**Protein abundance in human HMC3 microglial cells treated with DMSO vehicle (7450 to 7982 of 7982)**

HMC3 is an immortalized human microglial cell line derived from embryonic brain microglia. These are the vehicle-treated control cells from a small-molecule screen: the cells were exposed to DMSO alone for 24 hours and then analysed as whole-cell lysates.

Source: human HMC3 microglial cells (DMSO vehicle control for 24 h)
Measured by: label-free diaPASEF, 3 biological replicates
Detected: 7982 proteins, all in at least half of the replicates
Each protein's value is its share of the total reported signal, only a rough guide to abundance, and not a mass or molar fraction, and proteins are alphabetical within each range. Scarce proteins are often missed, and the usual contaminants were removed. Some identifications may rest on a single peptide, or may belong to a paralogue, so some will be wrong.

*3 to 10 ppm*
ACSS2 (Acetyl-coenzyme A synthetase, cytoplasmic)
ADM (Pro-adrenomedullin)
AKAP5 (A-kinase anchor protein 5)
AKIP1 (A-kinase-interacting protein 1)
ANGPTL2 (Angiopoietin-related protein 2)
ANKDD1B (Ankyrin repeat and death domain-containing protein 1B)
ANKH (Mineralization regulator ANKH)
ANKMY2 (Ankyrin repeat and MYND domain-containing protein 2)
ARSL (Arylsulfatase L)
ASIC1 (Acid-sensing ion channel 1)
ATG2A (Autophagy-related protein 2 homolog A)
ATP7B/ATP7A (Copper-transporting ATPase 2)
B4GALNT4 (N-acetyl-beta-glucosaminyl-glycoprotein 4-beta-N-acetylgalactosaminyltransferase 1)
BICD1 (Protein bicaudal D homolog 1)
BPGM (Bisphosphoglycerate mutase)
C16orf87 (UPF0547 protein C16orf87)
CACNB3 (Voltage-dependent L-type calcium channel subunit beta-3)
CBX6 (Chromobox protein homolog 6)
CCDC62 (Coiled-coil domain-containing protein 62)
CCDC85B (Coiled-coil domain-containing protein 85B)
CDC25C (M-phase inducer phosphatase 3)
CDPF1 (Cysteine-rich DPF motif domain-containing protein 1)
CEP164 (Centrosomal protein of 164 kDa)
COA8 (Cytochrome c oxidase assembly factor 8)
COP1 (E3 ubiquitin-protein ligase COP1)
CRADD (Death domain-containing protein CRADD)
CTXN1 (Cortexin-1)
CUL9 (Cullin-9)
DHRS13 (Dehydrogenase/reductase SDR family member 13)
DIP2A/DIP2B (Disco-interacting protein 2 homolog A)
DNAJC18 (DnaJ homolog subfamily C member 18)
ELOVL2 (Very long chain fatty acid elongase 2)
ENTPD4 (Ectonucleoside triphosphate diphosphohydrolase 4)
EPG5 (Ectopic P granules protein 5 homolog)
ERCC5 (DNA excision repair protein ERCC-5)
FAM76A (Protein FAM76A)
FANCL (E3 ubiquitin-protein ligase FANCL)
FASTKD1 (FAST kinase domain-containing protein 1, mitochondrial)
FBXW8 (F-box/WD repeat-containing protein 8)
FIBCD1 (Fibrinogen C domain-containing protein 1)
FRMD4A (FERM domain-containing protein 4A)
FUOM (Fucose mutarotase)
GLIS3 (Zinc finger protein GLIS3)
GPSM2 (G-protein-signaling modulator 2)
HECTD3 (E3 ubiquitin-protein ligase HECTD3)
IFNGR1 (Interferon gamma receptor 1)
IGFBPL1 (Insulin-like growth factor-binding protein-like 1)
IGSF3 (Immunoglobulin superfamily member 3)
INHBA (Inhibin beta A chain)
ISG20 (Interferon-stimulated gene 20 kDa protein)
JDP2 (Jun dimerization protein 2)
KCTD20 (BTB/POZ domain-containing protein KCTD20)
KLF13 (Krueppel-like factor 13)
KMT2E (Inactive histone-lysine N-methyltransferase 2E)
KMT5A (N-lysine methyltransferase KMT5A)
L3MBTL3 (Lethal(3)malignant brain tumor-like protein 3)
LBH (Protein LBH)
LHFPL2 (LHFPL tetraspan subfamily member 2 protein)
LPIN3 (Phosphatidate phosphatase LPIN3)
LTBP3 (Latent-transforming growth factor beta-binding protein 3)
LYRM1 (LYR motif-containing protein 1)
MANBA (Beta-mannosidase)
MANEAL (Glycoprotein endo-alpha-1,2-mannosidase-like protein)
MCRIP2 (MAPK regulated corepressor interacting protein 2)
MIOS (GATOR2 complex protein MIOS)
MMACHC (Cyanocobalamin reductase / alkylcobalamin dealkylase)
MOSPD3 (Motile sperm domain-containing protein 3)
MRNIP (MRN complex-interacting protein)
MSRB2 (Methionine-R-sulfoxide reductase B2, mitochondrial)
MYBL1 (Myb-related protein A)
NARF (Nuclear prelamin A recognition factor)
NDUFAF8 (NADH dehydrogenase [ubiquinone] 1 alpha subcomplex assembly factor 8)
NET1 (Neuroepithelial cell-transforming gene 1 protein)
NFE2L1 (Endoplasmic reticulum membrane sensor NFE2L1)
NFKBIE (NF-kappa-B inhibitor epsilon)
PANK2 (Pantothenate kinase 2, mitochondrial)
PATJ (InaD-like protein)
PIAS4 (E3 SUMO-protein ligase PIAS4)
POLD4 (DNA polymerase delta subunit 4)
R3HCC1L (Coiled-coil domain-containing protein R3HCC1L)
RAB20 (Ras-related protein Rab-20)
RILPL2 (RILP-like protein 2)
RNF6 (E3 ubiquitin-protein ligase RNF6)
RRM2B (Ribonucleoside-diphosphate reductase subunit M2 B)
RUSC1 (AP-4 complex accessory subunit RUSC1)
S100A8 (Protein S100-A8)
SAC3D1 (SAC3 domain-containing protein 1)
SCARA3 (Scavenger receptor class A member 3)
SDCCAG8 (Serologically defined colon cancer antigen 8)
SENP5 (Sentrin-specific protease 5)
SIPA1L2 (Signal-induced proliferation-associated 1-like protein 2)
SIX1 (Homeobox protein SIX1)
SLC16A7 (Monocarboxylate transporter 2)
SLF1 (SMC5-SMC6 complex localization factor protein 1)
SMIM14 (Small integral membrane protein 14)
SMYD4 (Protein-lysine N-methyltransferase SMYD4)
SMYD5 (Protein-lysine N-trimethyltransferase SMYD5)
SNAPC4 (snRNA-activating protein complex subunit 4)
SPRING1 (SREBP regulating gene protein)
TACC2 (Transforming acidic coiled-coil-containing protein 2)
TEF (Thyrotroph embryonic factor)
TEPSIN (AP-4 complex accessory subunit Tepsin)
TEX30 (Testis-expressed protein 30)
TLK1 (Serine/threonine-protein kinase tousled-like 1)
TM7SF2 (Delta(14)-sterol reductase TM7SF2)
TMEM101 (Transmembrane protein 101)
TMEM115 (Transmembrane protein 115)
TMOD2 (Tropomodulin-2)
TNRC18 (Trinucleotide repeat-containing gene 18 protein)
TRNAU1AP (tRNA selenocysteine 1-associated protein 1)
TRPC4 (Short transient receptor potential channel 4)
TTC33 (Tetratricopeptide repeat protein 33)
TTLL5 (Tubulin polyglutamylase TTLL5)
VPS13D (Intermembrane lipid transfer protein VPS13D)
WDCP (WD repeat and coiled-coil-containing protein)
WDR47 (WD repeat-containing protein 47)
WDR5B (WD repeat-containing protein 5B)
ZBTB14 (Zinc finger and BTB domain-containing protein 14)
ZBTB17 (Zinc finger and BTB domain-containing protein 17)
ZBTB18 (Zinc finger and BTB domain-containing protein 18)
ZER1 (Protein zer-1 homolog)
ZFAND1 (AN1-type zinc finger protein 1)
ZFP36L1 (mRNA decay activator protein ZFP36L1)
ZNF385A (Zinc finger protein 385A)
ZNF395 (Zinc finger protein 395)
ZNF532 (Zinc finger protein 532)
ZNF605/ZFP37 (Zinc finger protein 605)
ZRSR2 (U2 small nuclear ribonucleoprotein auxiliary factor 35 kDa subunit-related protein 2)

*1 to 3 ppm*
ABHD2 (Monoacylglycerol lipase ABHD2)
ACBD7 (Acyl-CoA-binding domain-containing protein 7)
ADAM11 (Disintegrin and metalloproteinase domain-containing protein 11)
ADAMTSL1 (ADAMTS-like protein 1)
ADCK5 (Uncharacterized aarF domain-containing protein kinase 5)
AEN (Apoptosis-enhancing nuclease)
AGAP1 (Arf-GAP with GTPase, ANK repeat and PH domain-containing protein 1)
AGAP3 (Arf-GAP with GTPase, ANK repeat and PH domain-containing protein 3)
AK5 (Adenylate kinase isoenzyme 5)
AKAP11 (A-kinase anchor protein 11)
ALKBH4 (Alpha-ketoglutarate-dependent dioxygenase alkB homolog 4)
ALPL (Alkaline phosphatase, tissue-nonspecific isozyme)
AMBRA1 (Activating molecule in BECN1-regulated autophagy protein 1)
AMY2A (Pancreatic alpha-amylase)
ANGEL2 (Protein angel homolog 2)
AP4M1 (AP-4 complex subunit mu-1)
AP5S1 (AP-5 complex subunit sigma-1)
AP5Z1 (AP-5 complex subunit zeta-1)
APAF1 (Apoptotic protease-activating factor 1)
APBA2 (Amyloid-beta A4 precursor protein-binding family A member 2)
ARG1 (Arginase-1)
ARHGAP19 (Rho GTPase-activating protein 19)
ARL4C (ADP-ribosylation factor-like protein 4C)
ARMH3 (Armadillo-like helical domain-containing protein 3)
ARV1 (Protein ARV1)
ASAP2 (Arf-GAP with SH3 domain, ANK repeat and PH domain-containing protein 2)
ATF3 (Cyclic AMP-dependent transcription factor ATF-3)
ATG12 (Ubiquitin-like protein ATG12)
ATG2B (Autophagy-related protein 2 homolog B)
ATG5 (Autophagy protein 5)
ATP13A2 (Polyamine-transporting ATPase 13A2)
ATRNL1 (Attractin-like protein 1)
AZGP1 (Zinc-alpha-2-glycoprotein)
BAZ2B (Bromodomain adjacent to zinc finger domain protein 2B)
BCAS4 (Breast carcinoma-amplified sequence 4)
BDH2 (Dehydrogenase/reductase SDR family member 6)
BDP1 (Transcription factor TFIIIB component B'' homolog)
BLTP3B (Bridge-like lipid transfer protein family member 3B)
BMPER (BMP-binding endothelial regulator protein)
BTG3 (Protein BTG3)
C14orf93 (Uncharacterized protein C14orf93)
C19orf12 (Protein C19orf12)
C4orf46 (Renal cancer differentiation gene 1 protein)
CASP8AP2 (CASP8-associated protein 2)
CCDC126 (Coiled-coil domain-containing protein 126)
CCDC15 (Coiled-coil domain-containing protein 15)
CCND3 (G1/S-specific cyclin-D3)
CCNE1 (G1/S-specific cyclin-E1)
CD109 (CD109 antigen)
CD14 (Monocyte differentiation antigen CD14)
CD68 (Macrosialin)
CD99L2 (CD99 antigen-like protein 2)
CDH4 (Cadherin-4)
CDKN1B (Cyclin-dependent kinase inhibitor 1B)
CEP295 (Centrosomal protein of 295 kDa)
CGRRF1 (Cell growth regulator with RING finger domain protein 1)
CHTF8 (Chromosome transmission fidelity protein 8 homolog)
CLDN12 (Claudin-12)
CLEC3B (Tetranectin)
CLN3 (Battenin)
CMTM3 (CKLF-like MARVEL transmembrane domain-containing protein 3)
CNRIP1 (CB1 cannabinoid receptor-interacting protein 1)
CPEB1 (Cytoplasmic polyadenylation element-binding protein 1)
CPS1 (Carbamoyl-phosphate synthase [ammonia], mitochondrial)
CT45A8/CT45A9/CT45A2 (Cancer/testis antigen family 45 member A8)
CUTC (Copper homeostasis protein cutC homolog)
CYFIP2 (Cytoplasmic FMR1-interacting protein 2)
DCAF11 (DDB1- and CUL4-associated factor 11)
DCTN5 (Dynactin subunit 5)
DGCR6/DGCR6L (Protein DGCR6)
DIAPH2 (Protein diaphanous homolog 2)
DLL4 (Delta-like protein 4)
DLX1 (Homeobox protein DLX-1)
DNAAF10 (Dynein axonemal assembly factor 10)
DNAAF2 (Protein kintoun)
DOK1 (Docking protein 1)
DPF1 (Zinc finger protein neuro-d4)
DPH2 (2-(3-amino-3-carboxypropyl)histidine synthase subunit 2)
DPP8 (Dipeptidyl peptidase 8)
E2F7 (Transcription factor E2F7)
E4F1 (Transcription factor E4F1)
EME1 (Structure-specific endonuclease subunit EME1)
EML1 (Echinoderm microtubule-associated protein-like 1)
ENC1 (Ectoderm-neural cortex protein 1)
ERICH1 (Glutamate-rich protein 1)
ERMP1 (Endoplasmic reticulum metallopeptidase 1)
ETAA1 (Ewing's tumor-associated antigen 1)
EURL (Protein EURL homolog)
EVI5L (EVI5-like protein)
FAM110A (Protein FAM110A)
FAM118B (Protein FAM118B)
FAM161A (Protein FAM161A)
FAM199X (Protein FAM199X)
FAM204A (Protein FAM204A)
FASTK (Fas-activated serine/threonine kinase)
FBXL12 (F-box/LRR-repeat protein 12)
FBXL4 (F-box/LRR-repeat protein 4)
FGF5 (Fibroblast growth factor 5)
FHIP1B (FHF complex subunit HOOK-interacting protein 1B)
FOXL2 (Forkhead box protein L2)
FOXN2 (Forkhead box protein N2)
FOXO3 (Forkhead box protein O3)
FST (Follistatin)
FUT10 (GDP-fucose protein O-fucosyltransferase 3)
GAB1 (GRB2-associated-binding protein 1)
GABBR1 (Gamma-aminobutyric acid type B receptor subunit 1)
GALK2 (N-acetylgalactosamine kinase)
GALNT6 (Polypeptide N-acetylgalactosaminyltransferase 6)
GATA6 (Transcription factor GATA-6)
GINM1 (Glycoprotein integral membrane protein 1)
GK5 (Glycerol kinase 5)
GMCL1 (Germ cell-less protein-like 1)
GMEB1 (Glucocorticoid modulatory element-binding protein 1)
GNG4 (Guanine nucleotide-binding protein G(I)/G(S)/G(O) subunit gamma-4)
GPATCH2L (G patch domain-containing protein 2-like)
GRAMD4 (GRAM domain-containing protein 4)
GSTM2 (Glutathione S-transferase Mu 2)
GZF1 (GDNF-inducible zinc finger protein 1)
H2BC5 (Histone H2B type 1-D)
HBP1 (HMG box-containing protein 1)
HEXIM2 (Protein HEXIM2)
HMGN3 (High mobility group nucleosome-binding domain-containing protein 3)
HYI (Putative hydroxypyruvate isomerase)
ID1 (DNA-binding protein inhibitor ID-1)
ID3 (DNA-binding protein inhibitor ID-3)
IDS (Iduronate 2-sulfatase)
IFIT2 (Interferon-induced protein with tetratricopeptide repeats 2)
INAFM2 (Putative transmembrane protein INAFM2)
INPP5F (Phosphatidylinositide phosphatase SAC2)
INTS15 (Integrator complex subunit 15)
IRF1/IRF2 (Interferon regulatory factor 1)
IRX2 (Iroquois-class homeodomain protein IRX-2)
ITPR1 (Inositol 1,4,5-trisphosphate-gated calcium channel ITPR1)
ITPRIPL1 (Inositol 1,4,5-trisphosphate receptor-interacting protein-like 1)
ITPRIPL2 (Inositol 1,4,5-trisphosphate receptor-interacting protein-like 2)
JCAD (Junctional cadherin 5-associated protein)
KATNB1 (Katanin p80 WD40 repeat-containing subunit B1)
KCTD15 (BTB/POZ domain-containing protein KCTD15)
KCTD2 (BTB/POZ domain-containing protein KCTD2)
KIAA1217 (Sickle tail protein homolog)
KIAA1586 (E3 SUMO-protein ligase KIAA1586)
KIF7 (Kinesin-like protein KIF7)
KLF5 (Krueppel-like factor 5)
KLHL8 (Kelch-like protein 8)
KMT5C (Histone-lysine N-methyltransferase KMT5C)
LDB1 (LIM domain-binding protein 1)
LHPP (Phospholysine phosphohistidine inorganic pyrophosphate phosphatase)
LMBR1L/LMBR1 (Protein LMBR1L)
LMBRD1 (Lysosomal cobalamin transport escort protein LMBD1)
LMLN (Leishmanolysin-like peptidase)
LPA (Apolipoprotein(a))
LRRC15 (Leucine-rich repeat-containing protein 15)
LRRC41 (Leucine-rich repeat-containing protein 41)
LRRC75A (Leucine-rich repeat-containing protein 75A)
MAP3K7 (Mitogen-activated protein kinase kinase kinase 7)
MBTPS2 (Membrane-bound transcription factor site-2 protease)
MEGF6 (Multiple epidermal growth factor-like domains protein 6)
MFAP3 (Microfibril-associated glycoprotein 3)
MINDY2 (Ubiquitin carboxyl-terminal hydrolase MINDY-2)
MITD1 (MIT domain-containing protein 1)
MLYCD (Malonyl-CoA decarboxylase, mitochondrial)
MON1B (Vacuolar fusion protein MON1 homolog B)
MOSPD1 (Motile sperm domain-containing protein 1)
MPLKIP (M-phase-specific PLK1-interacting protein)
MTF1 (Metal regulatory transcription factor 1)
MTHFSD (Methenyltetrahydrofolate synthase domain-containing protein)
MTMR3 (Phosphatidylinositol-3,5-bisphosphate 3-phosphatase MTMR3)
MVK (Mevalonate kinase)
MYD88 (Myeloid differentiation primary response protein MyD88)
NAPB (Beta-soluble NSF attachment protein)
NATD1 (Protein NATD1)
NETO2 (Neuropilin and tolloid-like protein 2)
NFATC2 (Nuclear factor of activated T-cells, cytoplasmic 2)
NKX2-5 (Homeobox protein Nkx-2.5)
NKX2-6 (Homeobox protein Nkx-2.6)
NLRP10 (NACHT, LRR and PYD domains-containing protein 10)
NOTCH2NLB/NOTCH2NLC/NOTCH2NLA (Notch homolog 2 N-terminal-like protein B)
NOVA2 (RNA-binding protein Nova-2)
NPHP4 (Nephrocystin-4)
NRGN (Neurogranin)
NTM (Neurotrimin)
NUB1 (NEDD8 ultimate buster 1)
NUDT15 (Nucleotide triphosphate diphosphatase NUDT15)
OSBPL6 (Oxysterol-binding protein-related protein 6)
OTUD3 (OTU domain-containing protein 3)
OXLD1 (Oxidoreductase-like domain-containing protein 1)
PAN3 (PAN2-PAN3 deadenylation complex subunit PAN3)
PEX10 (Peroxisome biogenesis factor 10)
PEX12 (Peroxisome assembly protein 12)
PHF21A (PHD finger protein 21A)
PHKB (Phosphorylase b kinase regulatory subunit beta)
PI4KB (Phosphatidylinositol 4-kinase beta)
PIBF1 (Progesterone-induced-blocking factor 1)
PIGW (Glucosaminyl-phosphatidylinositol-acyltransferase PIGW)
PLAU (Urokinase-type plasminogen activator)
PLD6 (Mitochondrial cardiolipin hydrolase)
PLEK2 (Pleckstrin-2)
PLEKHN1 (Pleckstrin homology domain-containing family N member 1)
PLPP2 (Phospholipid phosphatase 2)
PLPP3 (Phospholipid phosphatase 3)
PLXNB3 (Plexin-B3)
PMAIP1 (Phorbol-12-myristate-13-acetate-induced protein 1)
PMEPA1 (Protein TMEPAI)
PMS2 (Mismatch repair endonuclease PMS2)
PODXL2 (Podocalyxin-like protein 2)
POGK (Pogo transposable element with KRAB domain)
PPARD (Peroxisome proliferator-activated receptor delta)
PPP1R15B (Protein phosphatase 1 regulatory subunit 15B)
PPP3CC (Serine/threonine-protein phosphatase 2B catalytic subunit gamma isoform)
PRDM11 (PR domain-containing protein 11)
PRDM4 (PR domain zinc finger protein 4)
PRKAB2/PRKAB1 (5'-AMP-activated protein kinase subunit beta-2)
PRKACB (cAMP-dependent protein kinase catalytic subunit beta)
PRKCZ (Protein kinase C zeta type)
PSG1 (Pregnancy-specific beta-1-glycoprotein 1)
PTGR3 (Prostaglandin reductase 3)
RAB38 (Ras-related protein Rab-38)
RAB3IL1 (Guanine nucleotide exchange factor for Rab-3A)
RABIF (Guanine nucleotide exchange factor MSS4)
RASA2 (Ras GTPase-activating protein 2)
RBL2 (Retinoblastoma-like protein 2)
RBM41 (RNA-binding protein 41)
REPIN1 (DNA-binding protein REPIN1)
RFXANK (DNA-binding protein RFXANK)
RGPD1/RGPD2 (RANBP2-like and GRIP domain-containing protein 1)
RIOK2 (Serine/threonine-protein kinase RIO2)
RNF10 (E3 ubiquitin-protein ligase RNF10)
RNF166 (E3 ubiquitin-protein ligase RNF166)
RPAP2 (Putative RNA polymerase II subunit B1 CTD phosphatase RPAP2)
RPS6KA5 (Ribosomal protein S6 kinase alpha-5)
RSRP1 (Arginine/serine-rich protein 1)
RTKN (Rhotekin)
RWDD2B (RWD domain-containing protein 2B)
SAYSD1 (SAYSvFN domain-containing protein 1)
SCLT1 (Sodium channel and clathrin linker 1)
SCLY (Selenocysteine lyase)
SCYL3 (Protein-associating with the carboxyl-terminal domain of ezrin)
SDHAF4 (Succinate dehydrogenase assembly factor 4, mitochondrial)
SEC14L1 (SEC14-like protein 1)
SEMA3F (Semaphorin-3F)
SENP6 (Sentrin-specific protease 6)
SEPHS2 (Selenide, water dikinase 2)
SESN2 (Sestrin-2)
SETD5 (Histone-lysine N-methyltransferase SETD5)
SH3BP5L (SH3 domain-binding protein 5-like)
SLC1A3 (Excitatory amino acid transporter 1)
SLC25A26 (Mitochondrial S-adenosylmethionine carrier protein)
SLC25A33 (Solute carrier family 25 member 33)
SLC30A4 (Probable proton-coupled zinc antiporter SLC30A4)
SLC35A1 (CMP-sialic acid transporter)
SLC36A1 (Proton-coupled amino acid transporter 1)
SLC38A3 (Sodium-coupled neutral amino acid transporter 3)
SMIM8 (Small integral membrane protein 8)
SMUG1 (Single-strand selective monofunctional uracil DNA glycosylase)
SMYD2 (N-lysine methyltransferase SMYD2)
SNAP25 (Synaptosomal-associated protein 25)
SOX13 (Transcription factor SOX-13)
SPAG4 (Sperm-associated antigen 4 protein)
SPPL3 (Signal peptide peptidase-like 3)
SRGAP1 (SLIT-ROBO Rho GTPase-activating protein 1)
SRR (Serine racemase)
SRSF8 (Serine/arginine-rich splicing factor 8)
SSBP2/SSBP4/SSBP3 (Single-stranded DNA-binding protein 2)
STAT6 (Signal transducer and activator of transcription 6)
STIMATE (Store-operated calcium entry regulator STIMATE)
STMN3 (Stathmin-3)
STX11 (Syntaxin-11)
SUSD1 (Sushi domain-containing protein 1)
TAFAZZIN (Tafazzin)
TANK (TRAF family member-associated NF-kappa-B activator)
TATDN3 (Deoxyribonuclease TATDN3)
TBC1D22B (TBC1 domain family member 22B)
TBC1D4 (TBC1 domain family member 4)
TBPL1 (TATA box-binding protein-like 1)
TBX2 (T-box transcription factor TBX2)
TEP1 (Telomerase protein component 1)
TERF1 (Telomeric repeat-binding factor 1)
TFEB (Transcription factor EB)
TGFBR2 (TGF-beta receptor type-2)
THEM4 (Acyl-coenzyme A thioesterase THEM4)
THSD1 (Thrombospondin type-1 domain-containing protein 1)
TICAM2 (TIR domain-containing adapter molecule 2)
TLCD2 (TLC domain-containing protein 2)
TM2D2 (TM2 domain-containing protein 2)
TMCC3 (Transmembrane and coiled-coil domain protein 3)
TMCO5B (Transmembrane and coiled-coil domain-containing protein 5B)
TMEM106C (Transmembrane protein 106C)
TMEM14DP/TMEM14B (Transmembrane protein 14DP)
TMEM219 (Insulin-like growth factor-binding protein 3 receptor)
TMEM243 (Transmembrane protein 243)
TMEM268 (Transmembrane protein 268)
TMEM39B (Transmembrane protein 39B)
TMEM50A (Transmembrane protein 50A)
TMEM79 (Transmembrane protein 79)
TNFAIP8 (Tumor necrosis factor alpha-induced protein 8)
TNFRSF1A (Tumor necrosis factor receptor superfamily member 1A)
TPCN1 (Two pore channel protein 1)
TRAIP (E3 ubiquitin-protein ligase TRAIP)
TRIM37 (E3 ubiquitin-protein ligase TRIM37)
TRIM39 (E3 ubiquitin-protein ligase TRIM39)
TRIM58 (E3 ubiquitin-protein ligase TRIM58)
TRIM65 (E3 ubiquitin-protein ligase TRIM65)
TRIM8 (E3 ubiquitin-protein ligase TRIM8)
TSHZ3 (Teashirt homolog 3)
TSPAN5 (Tetraspanin-5)
TWIST1/TWIST2 (Twist-related protein 1)
UBAC1 (Ubiquitin-associated domain-containing protein 1)
UBE2B (Ubiquitin-conjugating enzyme E2 B)
ULK1 (Serine/threonine-protein kinase ULK1)
UMAD1 (UBAP1-MVB12-associated (UMA)-domain containing protein 1)
USP12 (Ubiquitin carboxyl-terminal hydrolase 12)
VEGFC (Vascular endothelial growth factor C)
VSIR (V-type immunoglobulin domain-containing suppressor of T-cell activation)
WASHC2C (WASH complex subunit 2C)
WDR53 (WD repeat-containing protein 53)
WHAMM (WASP homolog-associated protein with actin, membranes and microtubules)
XRCC3 (DNA repair protein XRCC3)
YAF2 (YY1-associated factor 2)
YPEL1/YPEL3/YPEL2 (Protein yippee-like 1)
ZBTB5 (Zinc finger and BTB domain-containing protein 5)
ZBTB7B (Zinc finger and BTB domain-containing protein 7B)
ZEB1 (Zinc finger E-box-binding homeobox 1)
ZFAND5 (AN1-type zinc finger protein 5)
ZFP62 (Zinc finger protein 62 homolog)
ZFP90 (Zinc finger protein 90 homolog)
ZMAT3 (Zinc finger matrin-type protein 3)
ZNF134 (Zinc finger protein 134)
ZNF276 (Zinc finger protein 276)
ZNF3 (Zinc finger protein 3)
ZNF391 (Zinc finger protein 391)
ZNF496 (Zinc finger protein 496)
ZNF503/ZNF703 (Zinc finger protein 503)
ZNF511 (Zinc finger protein 511)
ZNF618 (Zinc finger protein 618)
ZNF845 (Zinc finger protein 845)
ZNG1B/ZNG1A (Zinc-regulated GTPase metalloprotein activator 1B)
ZSCAN12 (Zinc finger and SCAN domain-containing protein 12)
ZSCAN20 (Zinc finger and SCAN domain-containing protein 20)
ZZEF1 (Zinc finger ZZ-type and EF-hand domain-containing protein 1)

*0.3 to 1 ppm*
AFF3 (AF4/FMR2 family member 3)
ANAPC11 (Anaphase-promoting complex subunit 11)
ARG2 (Arginase-2, mitochondrial)
ASF1A (Histone chaperone ASF1A)
C22orf39 (Synaptic plasticity regulator PANTS)
CBY1 (Protein chibby homolog 1)
CEP95 (Centrosomal protein of 95 kDa)
CHRNA5 (Neuronal acetylcholine receptor subunit alpha-5)
CLCN4 (H(+)/Cl(-) exchange transporter 4)
CPE (Carboxypeptidase E)
CXorf38 (Uncharacterized protein CXorf38)
DGKQ (Diacylglycerol kinase theta)
DLX5/DLX2 (Homeobox protein DLX-5)
EML3 (Echinoderm microtubule-associated protein-like 3)
FRMD5 (FERM domain-containing protein 5)
GID4 (Glucose-induced degradation protein 4 homolog)
GPATCH2 (G patch domain-containing protein 2)
HOGA1 (4-hydroxy-2-oxoglutarate aldolase, mitochondrial)
IL18R1 (Interleukin-18 receptor 1)
LEPROT (Leptin receptor gene-related protein)
LYSMD4 (LysM and putative peptidoglycan-binding domain-containing protein 4)
NDUFC1 (NADH dehydrogenase [ubiquinone] 1 subunit C1, mitochondrial)
NGFR (Tumor necrosis factor receptor superfamily member 16)
PASK (PAS domain-containing serine/threonine-protein kinase)
PBLD (Phenazine biosynthesis-like domain-containing protein)
PHETA1 (Sesquipedalian-1)
PMCHL2 (Putative pro-MCH-like protein 2)
PRR16 (Protein Largen)
PSTPIP2 (Proline-serine-threonine phosphatase-interacting protein 2)
RABGAP1L/RABGAP1 (Rab GTPase-activating protein 1-like, isoform 10)
RAP1GAP2 (Rap1 GTPase-activating protein 2)
SCUBE1 (Signal peptide, CUB and EGF-like domain-containing protein 1)
SLC10A3 (P3 protein)
SLC29A2 (Equilibrative nucleoside transporter 2)
SLC36A4 (Neutral amino acid uniporter 4)
SLC66A2 (Solute carrier family 66 member 2)
SNX25 (Sorting nexin-25)
SOX3 (Transcription factor SOX-3)
SPEG (Striated muscle preferentially expressed protein kinase)
STAMBPL1 (AMSH-like protease)
STK17B (Serine/threonine-protein kinase 17B)
SUSD2 (Sushi domain-containing protein 2)
TFPI2 (Tissue factor pathway inhibitor 2)
THAP1 (THAP domain-containing protein 1)
THAP10 (THAP domain-containing protein 10)
THEMIS2 (Protein THEMIS2)
TUBGCP5 (Gamma-tubulin complex component 5)
USP43 (Ubiquitin carboxyl-terminal hydrolase 43)
YBX2 (Y-box-binding protein 2)
ZBED1 (E3 SUMO-protein ligase ZBED1)
ZBTB24 (Zinc finger and BTB domain-containing protein 24)
ZFAT (Zinc finger protein ZFAT)
ZNF121 (Zinc finger protein 121)
ZNF202 (Zinc finger protein 202)
ZNF335 (Zinc finger protein 335)
ZNF408 (Zinc finger protein 408)
ZNF557 (Zinc finger protein 557)
ZNF771 (Zinc finger protein 771)
ZNF773 (Zinc finger protein 773)
ZNF865 (Zinc finger protein 865)
ZSCAN23 (Zinc finger and SCAN domain-containing protein 23)

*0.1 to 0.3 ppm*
BCL2 (Apoptosis regulator Bcl-2)
ELK4 (ETS domain-containing protein Elk-4)
FAM200B (Protein FAM200B)
PCBP4 (Poly(rC)-binding protein 4)
SLC41A1 (Solute carrier family 41 member 1)